== Fads2, Acyl-CoA 6-desaturase, Rattus norvegicus ==

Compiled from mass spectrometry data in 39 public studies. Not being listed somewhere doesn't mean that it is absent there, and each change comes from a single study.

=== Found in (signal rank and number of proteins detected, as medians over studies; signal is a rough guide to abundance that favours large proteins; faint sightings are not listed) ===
- RCS cells [#570 of 3400 (1 study)]
- INS-1E cells [#1100 of 10000 (1 study)]
- astrocytes [#1200 of 3700 (1 study)]
- liver [#1300 of 3500 (10 studies, middle half 1100 to 1600)]
- INS-1 832/13 cells [#1400 of 3200 (1 study)]
- cortical neurons [#1800 of 4700 (1 study)]
- INS-1 cells [#2000 of 5000 (1 study)]
- cardiomyocytes [#1700 of 3000 (1 study)]
- brain [#2500 of 5700 (2 studies, 1900 to 3200)]
- testis [#2100 of 3100 (3 studies, 1800 to 3900)]
- PC12 cells [#2400 of 3600 (1 study)]
- primitive heart tube [#3500 of 7100 (1 study)]
- R28 cells [#2800 of 4200 (1 study)]
- heart primordium [#3700 of 7200 (1 study)]
- kidney tubules [#3500 of 5900 (1 study)]
- neurointermediate lobe of pituitary [#3900 of 7400 (2 studies, 3600 to 4300)]
- cultured neuronal cells [#3600 of 6300 (1 study)]
- frontal cortex [#4000 of 6700 (1 study)]
- hippocampus [#4700 of 8500 (2 studies, 4300 to 5100)]
- glomerulus [#4200 of 6200 (1 study)]
- bone marrow mesenchymal stromal cells [#5000 of 7300 (1 study)]

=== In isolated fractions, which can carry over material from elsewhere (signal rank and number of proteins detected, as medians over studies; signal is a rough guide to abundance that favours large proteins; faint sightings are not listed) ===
- INS-1E cells, membranes [#470 of 9300 (1 study)]
- liver, microsomes [#520 of 5400 (1 study)]
- INS-1E cells, nucleus [#2000 of 9300 (1 study)]

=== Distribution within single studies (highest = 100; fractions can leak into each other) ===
- fractions of INS-1E cells: membranes 100, whole 41, nucleus 21, cytoplasm 1

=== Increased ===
- pregnancy (day 18 of gestation) vs non-pregnant [liver of adult female Wistar rats]: 2.1-fold (n=7)
- Tbx18 transduction vs GFP transduction [neonatal rat ventricular myocytes in culture]: 2-fold (n=5)
- 2 µM tebufenpyrad (24 h) vs DMSO solvent control [primary rat hepatocytes in culture]: 1.6-fold (n=3)

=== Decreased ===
- thapsigargin 200 nM (16 h) vs untreated [rat INS-1E insulinoma cells]: 2-fold (n=2)
- thapsigargin 200 nM (24 h) vs untreated [rat INS-1E insulinoma cells]: 2.3-fold (n=2)
- 1 day of differentiation vs undifferentiated myoblasts [membrane-enriched fraction of rat L6 myoblast cell line differentiated into myotubes]: 2-fold (n=3)
- 3 days of differentiation vs undifferentiated myoblasts [membrane-enriched fraction of rat L6 myoblast cell line differentiated into myotubes]: 2.5-fold (n=3)
- 7-day myotubes vs undifferentiated myoblasts [membrane-enriched fraction of rat L6 myoblast cell line differentiated into myotubes]: 3.7-fold (n=3)
- 3D spheroid culture vs 2D monolayer culture [primary cells from DMBA-induced mammary tumours of female Wistar rats, expanded in culture]: quantified only in 2D monolayer (n=5)

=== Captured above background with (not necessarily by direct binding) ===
- UV crosslinking vs no UV, after pacSph labelling [streptavidin pull-downs of pacSph-labelled sphingolipid-protein complexes from Sgpl1-knockout rat Ins1E cells]: 3.3-fold (n=4, technical repeats)

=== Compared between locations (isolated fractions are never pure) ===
- cardiac fibroblasts vs cardiomyocytes [Rattus norvegicus]: 1.7-fold lower (n=3)
- cytoplasm vs total lysate [Rattus norvegicus INS-1E cells]: 52-fold lower (n=3)
- membrane fraction vs total lysate [Rattus norvegicus INS-1E cells]: 2-fold higher (n=3)
- nucleus vs total lysate [Rattus norvegicus INS-1E cells]: 2-fold lower (n=3)
- liver vs brain [Rattus norvegicus]: 7.8-fold higher (n=8, technical repeats)
- testis vs liver, both fresh frozen [Rattus norvegicus]: 3.3-fold lower (n=4)